**Lta4h, Leukotriene A(4) hydrolase, Cavia porcellus [H0VMU9]**

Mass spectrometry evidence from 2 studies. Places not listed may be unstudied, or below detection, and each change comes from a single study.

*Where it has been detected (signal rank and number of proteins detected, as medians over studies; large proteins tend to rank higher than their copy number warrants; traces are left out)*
- sclera: no. 140 of 6100 (1 study)
- choroid: no. 200 of 6700 (1 study)
- retina: no. 340 of 6600 (1 study)
- cochlea: no. 250 of 1300 (1 study)